Title: Polar cationic metabolites of gastrocnemius muscle from muscle-specific FoxO1,3,4 triple-knockout mice

Gastrocnemius muscle was collected from 4-month-old male mice in which FoxO1, FoxO3 and FoxO4 are deleted in skeletal muscle. These forkhead transcription factors drive expression of atrophy genes such as ubiquitin ligases and autophagy components. The mice here were not immobilized. Water-soluble metabolites were measured by capillary electrophoresis time-of-flight mass spectrometry in positive ion mode.

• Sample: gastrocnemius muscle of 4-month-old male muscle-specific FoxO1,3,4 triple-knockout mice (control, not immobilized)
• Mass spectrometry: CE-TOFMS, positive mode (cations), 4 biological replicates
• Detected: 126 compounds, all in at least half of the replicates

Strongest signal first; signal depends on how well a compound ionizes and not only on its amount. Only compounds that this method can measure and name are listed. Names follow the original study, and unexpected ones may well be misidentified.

Rank,Molecule,Detected in
1,Creatine,4/4
2,Anserine,4/4
3,Urea,4/4
4,Taurine,4/4
5,Alanine,4/4
6,Glutamine,4/4
7,Carnosine,4/4
8,Glycine,4/4
9,Glutamic acid,4/4
10,Homocarnosine,2/4
11,Glutathione,4/4
12,Lysine,4/4
13,Valine,4/4
14,Carnitine,4/4
15,Glycerol,4/4
16,O-Acetylcarnitine,4/4
17,Leucine,4/4
18,Arginine,4/4
19,Proline,4/4
20,Isoleucine,4/4
21,Threonine,4/4
22,Hydroxyproline,4/4
23,Histidine,4/4
24,Glutathione disulfide,4/4
25,Phenylalanine,4/4
26,Citrulline,4/4
27,Serine,4/4
28,Tyrosine,4/4
29,Betaine,4/4
30,Nicotinamide,4/4
31,Aspartic acid,4/4
32,Methionine,4/4
33,Creatinine,4/4
34,Glycerophosphocholine,4/4
35,Choline,4/4
36,Inosine,4/4
37,Hypotaurine,4/4
38,Asparagine,4/4
39,gamma-Butyrobetaine,4/4
40,Tryptophan,4/4
41,beta-Alanine,4/4
42,"N6,N6,N6-Trimethyllysine",4/4
43,Stachydrine,3/4
44,Histamine,4/4
45,3-Methylhistidine,4/4
46,Ethanolamine,4/4
47,Adenosine,4/4
48,Phosphorylcholine,4/4
49,Pipecolic acid,4/4
50,Ornithine,4/4
51,S-Lactoylglutathione,4/4
52,Carboxymethyllysine,4/4
53,S-Adenosylmethionine,4/4
54,Sarcosine,4/4
55,Adenine,4/4
56,2-Aminobutyric acid,4/4
57,Hypoxanthine,4/4
58,4-Oxoproline,4/4
59,CAR 4:0,4/4
60,N5-Ethylglutamine,4/4
61,Dimethylglycine,4/4
62,3-Hydroxyisovalerylcarnitine,4/4
63,Glycerophosphoethanolamine,4/4
64,O-Acetylhomoserine,4/4
65,Methionine sulfoxide,4/4
66,CAR 3:0,4/4
67,1-Pyrroline-5-carboxylic acid,4/4
68,Trimethylamine N-oxide,4/4
69,N6-Methyllysine,4/4
70,Trigonelline,4/4
71,Xanthine,3/4
72,Guanidoacetic acid,4/4
73,GABA,4/4
74,Isovalerylcarnitine,4/4
75,Argininosuccinic acid,4/4
76,Homocitrulline,4/4
77,Taurocyamine,4/4
78,Urocanic acid,4/4
79,4-Guanidinobutyric acid,4/4
80,Spermidine,4/4
81,Gly-Asp,4/4
82,N6-Formyllysine,4/4
83,Homoserine,4/4
84,Succinylcarnitine,4/4
85,Cytidine,4/4
86,Pyridoxamine 5'-phosphate,4/4
87,N1-Methyl-4-pyridone-5-carboxamide,4/4
88,Gly-Gly,3/4
89,CAR 3:0;DC,4/4
90,CDP-ethanolamine,3/4
91,ADMA,4/4
92,Thiazolidine-4-carboxylic acid,4/4
93,SDMA,4/4
94,5'-Methylthioadenosine,4/4
95,Aspartyllysine,4/4
96,N-Acetylserine,2/4
97,S-Adenosylhomocysteine,4/4
98,beta-Alanyl-lysine,3/4
99,5-Hydroxylysine,4/4
100,CAR 12:0,3/4
101,Putrescine,4/4
102,Guanosine,4/4
103,1-Methylnicotinamide,4/4
104,Deoxycytidine,4/4
105,Spermine,4/4
106,gamma-Glutamylglutamine,4/4
107,N-Acetylcarnosine,3/4
108,gamma-Glutamylcysteine,4/4
109,CAR 8:0,2/4
110,Ser-Glu,4/4
111,N-Succinylarginine,3/4
112,1-Methyl-4-imidazoleacetic acid,3/4
113,Imidazolepropionic acid,3/4
114,1-Methyladenosine,4/4
115,1-Methylhistamine,3/4
116,N-Acetyllysine,2/4
117,Imidazolelactic acid,4/4
118,Ophthalmic acid,3/4
119,NMN,2/4
120,gamma-Glutamylleucine,2/4
121,N-Methylarginine,2/4
122,gamma-Glutamylglycine,2/4
123,Serotonin,2/4
124,Glu-Glu,2/4
125,gamma-Glutamylaspartic acid,2/4
126,gamma-Glutamyllysine,2/4

Creatine, anserine, urea and taurine dominate, as expected for rodent skeletal muscle, with carnitine and acetylcarnitine among the more abundant compounds.